# Escherichia coli aidB – Putative acyl-CoA dehydrogenase AidB [P33224]

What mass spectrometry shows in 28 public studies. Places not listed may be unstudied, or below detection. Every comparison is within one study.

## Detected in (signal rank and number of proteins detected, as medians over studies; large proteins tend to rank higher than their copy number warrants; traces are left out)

• cultured cells: rank 660 of 2000 (23 studies, middle half 470 to 1200)
• cultured cells (Escherichia coli with Escherichia phage hildybeyeler): rank 760 of 2400 (1 study)
• cultured cells (Escherichia coli with Eggerthella lenta): rank 650 of 1300 (1 study)
• biofilm: rank 1500 of 2400 (1 study)

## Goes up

• Escherichia coli K12 cells recovered from titanium discs after 24 h; nanopillar surface NW-850-5 vs smooth titanium control surface: 2.3x (n=3)
• uropathogenic Escherichia coli CFT073 cells grown in MOPS glucose minimal medium; fur deletion vs wild type, anaerobic growth: 1.9x (n=3)
• 40S particles from sucrose gradients of Escherichia coli K-12 cells vs 50S ribosomal particles from sucrose gradients of Escherichia coli K-12 cells; 40S particles vs 50S particles, both in rneΔMTS strain: 4.1x (n=4)
• Escherichia coli K-12 DH5α cells grown in M9LB medium; early stationary phase vs exponential phase: 2.9x (n=3)
• OOPS interphase (protein-RNA adducts) from UV-cross-linked Escherichia coli K-12 DH5α cells grown in M9LB medium; early stationary phase vs exponential phase: 2.8x (n=3)
• Escherichia coli K-12 MG1655 cultures; lon E240K suppressor vs rnpA49 parent, both at 30 C: 4.9x (n=2)
• Escherichia coli K-12 MG1655 cultures; lon E240K suppressor vs rnpA49 parent, both at 40 C: 4.3x (n=2)
• Escherichia coli K-12 MG1655 cultures; 5x rnpA49 amplification vs rnpA49 parent, both at 30 C: 1.3x (n=2)

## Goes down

• Escherichia coli K-12 cells; editing-deficient IleRS vs wild-type IleRS, both with clpB deletion and valine added: 2.1x (n=4)
• Escherichia coli K-12 cells; editing-deficient IleRS vs wild-type IleRS, both with clpB deletion and norvaline added: 2x (n=4)
• Escherichia coli K-12 cells; norvaline added vs no addition, editing-deficient IleRS with clpB deletion: 1.7x (n=4)
• Escherichia coli K-12 cells; valine added vs no addition, editing-deficient IleRS: 1.8x (n=4)
• Escherichia coli K-12 cells; norvaline added vs no addition, editing-deficient IleRS: 2.4x (n=4)
• Escherichia coli K-12 MG1655 cells grown in MOPS glucose minimal medium; aerobic vs anaerobic growth, wild type: 2.3x (n=3)
• Escherichia coli K-12 MG1655 cells grown in Gutnick minimal medium and nitrogen-starved for 24 h; hfq deletion vs wild type: 4.4x (n=3)
• Escherichia coli BW25113 cells grown anaerobically in LB with nitrate; tusA deletion vs wild type: 4.9x (n=3)
• Escherichia coli BW25113 cells grown anaerobically in LB with nitrate; mnmA deletion vs wild type: 16x (n=3)
• engineered formatotrophic Escherichia coli K4 strains carrying the mevalonate pathway plasmid; K4M* strain vs K4e parental strain, during mevalonate production: 2.1x (n=4)
• engineered formatotrophic Escherichia coli K4 strains carrying the mevalonate pathway plasmid; evolved K4Me1 vs K4e parental strain, during mevalonate production: 12x (n=4)
• engineered formatotrophic Escherichia coli K4 strains; K4M* strain vs K4e parental strain: 2x (n=3)
• engineered formatotrophic Escherichia coli K4 strains; evolved K4Me1 vs K4e parental strain: 3.9x (n=3)
• engineered formatotrophic Escherichia coli K4 strains; evolved K4Me2 vs K4e parental strain: 5.8x (n=3)

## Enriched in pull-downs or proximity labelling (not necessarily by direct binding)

• soluble lysate of Escherichia coli on Ni-NTA columns; Resc4 pull-down vs column without bait: quantified only in Resc4 bait (n=2)